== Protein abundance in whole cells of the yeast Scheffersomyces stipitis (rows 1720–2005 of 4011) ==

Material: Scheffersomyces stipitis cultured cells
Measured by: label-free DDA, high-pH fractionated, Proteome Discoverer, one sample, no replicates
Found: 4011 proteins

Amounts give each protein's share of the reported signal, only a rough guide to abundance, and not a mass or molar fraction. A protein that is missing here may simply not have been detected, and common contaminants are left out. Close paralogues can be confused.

1720. Acyl carrier protein (ACP2)  22 ppm
1721. U6 snRNA-associated Sm-like protein LSm2 (LSM2)  22 ppm
1722. Ribosome biogenesis protein TSR3 (TSR3)  22 ppm
1723. DNA primase (PRI1)  22 ppm
1724. Uncharacterized protein (PICST_73592)  22 ppm
1725. Exocyst complex protein EXO70 (PICST_46701)  22 ppm
1726. SANT_DAMP1_like domain-containing protein (PICST_34478)  22 ppm
1727. Inorganic pyrophosphatase, mitochondrial (Pyrophosphate phospho-hydrolase) (PPase) (PPA2)  22 ppm
1728. Protein transport protein SEC23 (PICST_76723)  22 ppm
1729. CBFD_NFYB_HMF domain-containing protein (PICST_86136)  22 ppm
1730. KRRI-Interacting protein 1 (KRI1)  22 ppm
1731. Ubiquitin carboxyl-terminal hydrolase (PICST_65573)  22 ppm
1732. Uncharacterized protein (PICST_53347)  22 ppm
1733. Rab-GAP TBC domain-containing protein (PICST_25321)  22 ppm
1734. Ammonium transporter (MEP1)  22 ppm
1735. Polysacc_synt_4 domain-containing protein (PICST_44259)  22 ppm
1736. Ceramide very long chain fatty acid hydroxylase (PICST_42944)  22 ppm
1737. Putative importin, protein (PICST_80310)  22 ppm
1738. Uncharacterized protein (PICST_68974)  21 ppm
1739. Bud neck involved protein (BNI4)  21 ppm
1740. U3 small nucleolar RNA-associated protein 25 (UTP25)  21 ppm
1741. PH domain-containing protein (PICST_89047)  21 ppm
1742. Hypothetical protoplast-secreted beta-1,6-N-acetylglucosaminyltransferase, contains WSC domain (ECM33) (PST1)  21 ppm
1743. ApbA_C domain-containing protein (PICST_66654)  21 ppm
1744. Ty3 transposition effector (HRT2)  21 ppm
1745. X-Pro dipeptidase (PICST_62767)  21 ppm
1746. THO2 plays a role in transcriptional elongation (RLR1)  21 ppm
1747. RNA polymerase II fourth largest subunit (RPB4)  21 ppm
1748. Vacuolar sorting protein SNF7 (Vacuolar protein sorting-associated protein VPS32) (SNF7)  21 ppm
1749. ATP dependent permease (PICST_33002)  21 ppm
1750. Decapping nuclease RAI1 (RAI1)  21 ppm
1751. Gamma-synuclein (Chain 1-127) (O76070ups)  21 ppm
1752. Adherence factor (PICST_67071)  21 ppm
1753. Exocyst complex component SEC15 (PICST_83009)  21 ppm
1754. Assembly factor CBP4 (CBP4)  21 ppm
1755. Nuclear pore complex protein (NUP84)  21 ppm
1756. Non-specific serine/threonine protein kinase (PICST_65437)  21 ppm
1757. Predicted glutamine synthetase glutamine amidotransferase (GLN2)  21 ppm
1758. Uncharacterized protein (PICST_67377)  21 ppm
1759. Protein involved in mannose metabolism and cell wall synthesis (MNN4.2)  21 ppm
1760. Uncharacterized protein (PICST_33036)  21 ppm
1761. Sec3-PIP2_bind domain-containing protein (PICST_81254)  21 ppm
1762. Part of small (Ribosomal) subunit (SSU) processosome (Contains U3 snoRNA) (RRP9)  21 ppm
1763. GCR1_C domain-containing protein (PICST_59036)  21 ppm
1764. Fructose-1,6-bisphosphatase (FBP1)  21 ppm
1765. LicD/FKTN/FKRP nucleotidyltransferase domain-containing protein (PICST_30713)  21 ppm
1766. Fructose-2,6-bisphosphatase (FBP26) (FBP26)  21 ppm
1767. Uncharacterized protein (PICST_73499)  21 ppm
1768. Nuclear protein localization protein 4 (NPL4)  21 ppm
1769. F-box protein: endocytic membrane traffic, recycling ReCYcling 1 (RCY1)  21 ppm
1770. Cyclin-dependent kinases regulatory subunit (CKS1)  20 ppm
1771. Uncharacterized protein (PICST_31470)  20 ppm
1772. RNA polymerase II-associated protein RBA50 (PICST_18070)  20 ppm
1773. Adenylate cyclase (ATP pyrophosphate-lyase) (Adenylyl cyclase) (CDC35)  20 ppm
1774. Succinate dehydrogenase assembly factor 3 (PICST_59821)  20 ppm
1775. Part of small (Ribosomal) subunit (SSU) processosome (Contains U3 snoRNA) (UTP9)  20 ppm
1776. Mediator of RNA polymerase II transcription subunit 12 (SRB8)  20 ppm
1777. Zds_C domain-containing protein (PICST_67383)  20 ppm
1778. ABC transporter domain-containing protein (PICST_49011)  20 ppm
1779. Nuclear envelope protein (NDC1)  20 ppm
1780. Protein-tyrosine-phosphatase (PICST_41332)  20 ppm
1781. Dehydrogenase (CAD5)  20 ppm
1782. LAA1-like C-terminal TPR repeats domain-containing protein (PICST_61948)  20 ppm
1783. Trafficking protein particle complex subunit BET3 (PICST_31824)  20 ppm
1784. Ferrochelatase (HEM15)  20 ppm
1785. TPR_REGION domain-containing protein (PICST_77798)  20 ppm
1786. V-type proton ATPase subunit a (VPH3)  20 ppm
1787. Vacuolar cation channel (YVC1)  20 ppm
1788. Nuclear pore protein (NUP120)  20 ppm
1789. Oligomycin resistance ATP-dependent permease YOR1 (PICST_77740)  20 ppm
1790. ATP-dependent RNA helicase DBP4 (DBP4)  20 ppm
1791. Uncharacterized protein (PICST_67721)  20 ppm
1792. Alanine transaminase (ALAM) (ALA2)  20 ppm
1793. Peptidase A1 domain-containing protein (PICST_68459)  20 ppm
1794. Uncharacterized protein (PICST_66798)  20 ppm
1795. Ergosterol biosynthesis protein (PICST_41500)  20 ppm
1796. C2H2-type domain-containing protein (PICST_56847)  20 ppm
1797. ATP-binding cassette transporter family member (MDL1)  20 ppm
1798. Uncharacterized protein (PICST_67835)  20 ppm
1799. ABC1 domain-containing protein (PICST_30558)  20 ppm
1800. Putative transporter (MDR112)  20 ppm
1801. Transcription factor which mediates glucose repression (SSN7)  20 ppm
1802. Nuclear pore protein (NUP116)  20 ppm
1803. U6 snRNA-associated Sm-like protein LSm3 (LSM3)  19 ppm
1804. Histone chaperone (PICST_84607)  19 ppm
1805. Pantothenate kinase-like protein (YFH7.1)  19 ppm
1806. DNA-directed RNA polymerases I, II, and III subunit RPABC3 (RPB8)  19 ppm
1807. AB hydrolase-1 domain-containing protein (PICST_57391)  19 ppm
1808. Regulator of G protein (PICST_53878)  19 ppm
1809. Inositol-1,4,5-triphosphate 5-phosphatase (INP52)  19 ppm
1810. Medium subunit of the clathrin-associated protein complex (PICST_76461)  19 ppm
1811. Altered inheritance of mitochondria protein 24, mitochondrial (AIM24)  19 ppm
1812. Ubiquitin-specific protease (PICST_59469)  19 ppm
1813. Kinase of RNA polymerase II carboxy-terminal domain (CTD), alpha subunit (CTK1)  19 ppm
1814. Putative cytochrome c oxidase subunit Vib (CIN2)  19 ppm
1815. DNA-directed RNA polymerase subunit (RPA12)  19 ppm
1816. Ribosome assembly protein (RSA3)  19 ppm
1817. Sulfhydryl oxidase (PICST_35383)  19 ppm
1818. DNA primase large subunit (PRI2)  19 ppm
1819. DUF2470 domain-containing protein (PICST_84758)  19 ppm
1820. PX domain-containing protein (PICST_54632)  19 ppm
1821. Vacuolar membrane protease (PICST_46351)  19 ppm
1822. Universal stress protein (USP) family protein possible involvement in nucleo-mitochondrial control of maltose, galactose and raffinose utilization (USP1)  19 ppm
1823. Initiator tRNA phosphoribosyl transferase (PICST_38732)  19 ppm
1824. Phosphodiesterase (PDE2)  19 ppm
1825. Trimethyllysine dioxygenase (TML1)  19 ppm
1826. AP-2 complex subunit alpha (PICST_32574)  19 ppm
1827. F-actin-capping protein subunit alpha (PICST_48821)  19 ppm
1828. Histone acetyltransferase subunit (HAT1)  19 ppm
1829. Choline phosphate cytidylyltransferase (MUQ1)  19 ppm
1830. Golgi apparatus membrane protein TVP18 (TVP18)  19 ppm
1831. Methionyl-tRNA synthetase, mitochondrial (MSM1)  19 ppm
1832. Homoserine O-acetyltransferase (MET23)  19 ppm
1833. Phosphatidylserine decarboxylase proenzyme 1, mitochondrial (PSD1)  19 ppm
1834. Ubiquitin-conjugating enzyme (PICST_35186)  19 ppm
1835. Thioredoxin domain-containing protein (PICST_8389)  19 ppm
1836. Uncharacterized protein (PICST_28028)  19 ppm
1837. Mitochondrial intermediate peptidase (OCT1)  19 ppm
1838. Vacuolar targeting, actin-related protein (ARP5)  19 ppm
1839. 2-methoxy-6-polyprenyl-1,4-benzoquinol methylase, mitochondrial (COQ5)  19 ppm
1840. Trehalose-6-phosphate synthase (TPS1)  18 ppm
1841. 26S proteasome regulatory particle (PICST_82327)  18 ppm
1842. Multifunctional methyltransferase subunit trm112 (PICST_44648)  18 ppm
1843. Uncharacterized protein (PICST_71939)  18 ppm
1844. Transcriptional regulatory protein (PICST_59132)  18 ppm
1845. DUF1989 domain-containing protein (PICST_45364)  18 ppm
1846. Malate dehydrogenase (MDH2)  18 ppm
1847. DNA polymerase alpha binding protein (PICST_30358)  18 ppm
1848. TYW3 domain-containing protein (PICST_56695)  18 ppm
1849. SpoU_methylase domain-containing protein (PICST_82718)  18 ppm
1850. DNA mismatch repair protein (PICST_58454)  18 ppm
1851. Uncharacterized protein (PICST_61217)  18 ppm
1852. Uncharacterized protein (PICST_68533)  18 ppm
1853. Elongation of fatty acids protein (ELO2)  18 ppm
1854. Vacuolar protein sorting-associated protein 17 (VPS17)  18 ppm
1855. Sidoreflexin (PICST_55493)  18 ppm
1856. Mitochondrial inner membrane protease ATP23 (ATP23)  18 ppm
1857. Golgi to ER traffic protein 2 (GET2)  18 ppm
1858. Serine-threonine kinase, subunit of RNA Pol TFIIK (KIN28)  18 ppm
1859. Metallophos domain-containing protein (PICST_62920)  18 ppm
1860. Cytochrome c heme lyase (CYC3)  18 ppm
1861. GRIP domain-containing protein (PICST_89292)  18 ppm
1862. Maintenance of telomere capping protein 1 (PICST_62137)  18 ppm
1863. Exocyst complex component SEC10 (SEC10)  18 ppm
1864. Calcium ion binding protein (PICST_31564)  18 ppm
1865. Class E vacuolar protein-sorting machinery protein HSE1 (HSE1)  18 ppm
1866. Transcription initiation factor IIA subunit 2 (TOA2)  18 ppm
1867. Oligomeric Golgi complex 4 (PICST_58131)  18 ppm
1868. Predicted tubulin-tyrosine ligase (YBU4)  18 ppm
1869. Clathrin assembly complex AP-3 adaptin component (PICST_44719)  18 ppm
1870. Exportin-T (LOS1)  18 ppm
1871. Uncharacterized protein (PICST_63252)  18 ppm
1872. Dethiobiotin synthetase (BIO4)  18 ppm
1873. Hexose transporter (SUT1)  18 ppm
1874. Lysophospholipid acyltransferase (PICST_61839)  18 ppm
1875. Dedicator of cytokinesis protein 4 CRK binding protein (DOC180)  18 ppm
1876. DNA-directed RNA polymerase (RPO41)  18 ppm
1877. RNA polymerase III subunit (PICST_32473)  18 ppm
1878. Uncharacterized protein (PICST_48789)  18 ppm
1879. DNA_MISMATCH_REPAIR_2 domain-containing protein (PICST_68406)  18 ppm
1880. Mitochondrial inheritance and actin cytoskeleton organization protein (MDM20)  18 ppm
1881. Biotin holocarboxylase synthetase (BPL1)  18 ppm
1882. Uncharacterized protein (PICST_37052)  18 ppm
1883. C-8 sterol isomerase (ERG2)  18 ppm
1884. Ribosome biogenesis regulatory protein (PICST_61583)  18 ppm
1885. Structural maintenance of chromosomes protein (SMC1)  18 ppm
1886. Oxidoreductase (PICST_66867)  18 ppm
1887. Sugar transporter (STL1)  17 ppm
1888. Zn(2)-C6 fungal-type domain-containing protein (PICST_30024)  17 ppm
1889. TUG-UBL1 domain-containing protein (PICST_31606)  17 ppm
1890. S-adenosylmethionine decarboxylase (SPE2)  17 ppm
1891. Nfu_N domain-containing protein (PICST_82838)  17 ppm
1892. Glycerol-3-phosphate acyltransferase (PICST_59314)  17 ppm
1893. Sorbitol dehydrogenase (SOR5)  17 ppm
1894. ER 25 kDa transmembrane protein (YET1)  17 ppm
1895. Alcohol acetyltransferase (PICST_78247)  17 ppm
1896. GPN-loop GTPase (PICST_61200)  17 ppm
1897. Casein kinase II subunit beta (CKB1)  17 ppm
1898. Dynein light chain (PICST_54635)  17 ppm
1899. Antithrombin-III (Chain 33-464) (P01008ups)  17 ppm
1900. Mtf2-like C-terminal domain-containing protein (PICST_29087)  17 ppm
1901. Imitation switch Two complex 1 (PICST_83083)  17 ppm
1902. Large ribosomal subunit protein mL53 (PICST_50992)  17 ppm
1903. Regulator of Ty1 Transposition (RTT106)  17 ppm
1904. Pre-rRNA-processing protein ESF2 (ESF2)  17 ppm
1905. Vacuolar protein sorting-associated protein 35 (PICST_89002)  17 ppm
1906. Phosphatidylinositol 4-kinase PIK1alpha (PI4-kinase)(PtdIns-4-kinase) (PIK1)  17 ppm
1907. Mitochondrial genome maintenance protein MGM101 (PICST_57386)  17 ppm
1908. Uncharacterized protein (PICST_56651)  17 ppm
1909. Endoribonuclease YSH1 (PICST_89936)  17 ppm
1910. RNA 3'-terminal phosphate cyclase-like protein (PICST_33152)  17 ppm
1911. Importin N-terminal domain-containing protein (PICST_87941)  17 ppm
1912. UBIQUITIN_CONJUGAT_2 domain-containing protein (PICST_40298)  17 ppm
1913. Transcription factor (FKH2)  17 ppm
1914. N-acetyltransferase domain-containing protein (PICST_36271)  17 ppm
1915. Translation machinery-associated protein 16 (PICST_76179)  17 ppm
1916. RING-type domain-containing protein (PICST_83901)  17 ppm
1917. Protoheme IX farnesyltransferase, mitochondrial (COX10)  17 ppm
1918. Uncharacterized protein (PICST_28994)  17 ppm
1919. Uncharacterized protein (PICST_11568)  17 ppm
1920. Histone deacetylase complex (PICST_80251)  17 ppm
1921. Protein transport protein SEC9 plasma membrane t-SNARE (SEC9)  17 ppm
1922. High-affinity glutamine permease (GNP2)  17 ppm
1923. DNA-directed RNA polymerase I subunit A34 (RPS34)  17 ppm
1924. TFIID subunit (TBP-associated factor) (TAF122)  17 ppm
1925. tRNA (adenine(58)-N(1))-methyltransferase catalytic subunit TRM61 (GCD14)  17 ppm
1926. UBX domain-containing protein (PICST_84628)  17 ppm
1927. Threalose-6-phosphate phosphatase (TPS2)  17 ppm
1928. Accumulation of dyads (PICST_31420)  17 ppm
1929. RRM domain-containing protein (PICST_67423)  17 ppm
1930. Ubiquitin-conjugating enzyme (PICST_84844)  17 ppm
1931. Importin N-terminal domain-containing protein (PICST_59604)  17 ppm
1932. Predicted cell surface protein homologous to bacterial outer membrane proteins (SAM52)  16 ppm
1933. Structural maintenance of chromosomes protein (SMC2)  16 ppm
1934. Ras GTPase activating protein RasGAP/neurofibromin (IRA2)  16 ppm
1935. Protein SDA1 (SDA1)  16 ppm
1936. Class 2 transcription repressor NC2, beta subunit (Dr1) (NCB2)  16 ppm
1937. Mitochondrial fission process protein 1 (PICST_29846)  16 ppm
1938. SURF6 domain-containing protein (PICST_35951)  16 ppm
1939. Smr domain-containing protein (PICST_21863)  16 ppm
1940. Putative transcription initiation factor (TFC7)  16 ppm
1941. 1,2-dihydroxy-3-keto-5-methylthiopentene dioxygenase (ADI1)  16 ppm
1942. DUF7871 domain-containing protein (PICST_86552)  16 ppm
1943. Sphingolipid hydroxylase (SUR2)  16 ppm
1944. Uncharacterized protein (PICST_85080)  16 ppm
1945. 3,4-dihydroxy-5-hexaprenylbenzoate methyltransferase (COQ3)  16 ppm
1946. Uncharacterized protein (PICST_83776)  16 ppm
1947. Protein transport protein BOS1 (PICST_65392)  16 ppm
1948. tRNA ligase (PICST_89535)  16 ppm
1949. Protein PBN1 (PICST_47438)  16 ppm
1950. Protein (LSR1 protein) (GTS1)  16 ppm
1951. Synaptic vesicle transporter SVOP (NAG4)  16 ppm
1952. Alanyl-tRNA synthetase (Alanine--tRNA ligase) (AlaRS) (SYA1)  16 ppm
1953. RRM Nup35-type domain-containing protein (PICST_56883)  16 ppm
1954. Cdc2-related protein kinase (SGV1) (CRK1)  16 ppm
1955. DUF1748-domain-containing protein (PICST_48525)  16 ppm
1956. C2H2-type domain-containing protein (PICST_43008)  16 ppm
1957. Zinc finger protein (AGE2)  16 ppm
1958. Mediator of RNA polymerase II transcription subunit 14 (RGR1)  16 ppm
1959. Protein arginine methyltransferase NDUFAF7 (PICST_68115)  16 ppm
1960. Uncharacterized protein (PICST_50925)  16 ppm
1961. CENP-C homolog (PICST_25346)  16 ppm
1962. Sec2p domain-containing protein (PICST_53851)  16 ppm
1963. Serine/threonine-protein kinase HSL1 (PICST_67855)  16 ppm
1964. Protein involved in bud site selection (BUD16)  16 ppm
1965. CBS domain-containing protein (PICST_62276)  16 ppm
1966. Uncharacterized protein (PICST_32464)  16 ppm
1967. DUF292-domain-containing protein (PICST_54814)  16 ppm
1968. Uncharacterized protein (PICST_33885)  16 ppm
1969. Chromosome condensation and segregation protein (SMC3)  16 ppm
1970. Ubiquitin carboxyl-terminal hydrolase (YUH1)  16 ppm
1971. Bud site selection protein (BUD6)  16 ppm
1972. Endo-1,3-beta-glucanase Daughter Specific Expression 4 (ACF4)  16 ppm
1973. SNARE protein SED5/Syntaxin 5 (SED5)  16 ppm
1974. Exosome complex exonuclease RRP46 (Ribosomal RNA processing protein 46) (RRP46)  16 ppm
1975. Mitochondrial import inner membrane translocase subunit TIM22 (PICST_83663)  16 ppm
1976. RNA helicase-related protein required for pre-mRNA splicing (BRR2)  16 ppm
1977. 6-phosphofructo-2-kinase (FRK26.2)  16 ppm
1978. CAT8 controls the key enzymes of gluconeogenesis (CAT8)  16 ppm
1979. Cleavage and polyadenylation specificity factor subunit 2 (PICST_81097)  15 ppm
1980. Uncharacterized protein (PICST_31917)  15 ppm
1981. DUF3835 domain-containing protein (PICST_32075)  15 ppm
1982. Protein involved in regulation of cell size putative RNA binding protein (WHI3)  15 ppm
1983. Subunit of tubulin prefoldin (GIM5)  15 ppm
1984. U3 snoRNP protein (UTP6)  15 ppm
1985. AAA+-type ATPase (AFG2)  15 ppm
1986. Uncharacterized protein (PICST_59544)  15 ppm
1987. Uncharacterized protein (PICST_23026)  15 ppm
1988. Vacuolar protein sorting-associated protein 29 (VPS29)  15 ppm
1989. Mannosyltransferase (ALG2)  15 ppm
1990. Exonuclease domain-containing protein (PICST_57408)  15 ppm
1991. Multidrug-resistance transporte (MDR1)  15 ppm
1992. L-type lectin-like domain-containing protein (PICST_49945)  15 ppm
1993. Glycerol kinase (GUT1)  15 ppm
1994. Mitochondrial protein of the CDC48/PAS1/SEC18 ATPase family (PICST_47614)  15 ppm
1995. RNA polymerase II subunit (RPB7)  15 ppm
1996. Uncharacterized protein (PICST_67079)  15 ppm
1997. Exosome complex exonuclease RRP40 (Ribosomal RNA processing protein 40) (RRP40)  15 ppm
1998. AB hydrolase-1 domain-containing protein (PICST_51371)  15 ppm
1999. 60S ribosomal protein L29 (RL29)  15 ppm
2000. Uncharacterized protein (PICST_47494)  15 ppm
2001. General amino acid permease (GAP1.2)  15 ppm
2002. Ribosome quality control complex subunit 1 (PICST_48321)  15 ppm
2003. Mediator of RNA polymerase II transcription subunit 5 (NUT1)  15 ppm
2004. Protein phosphatase 2A-associated protein (TAP42)  15 ppm
2005. UBIQUITIN_CONJUGAT_2 domain-containing protein (PICST_68363)  15 ppm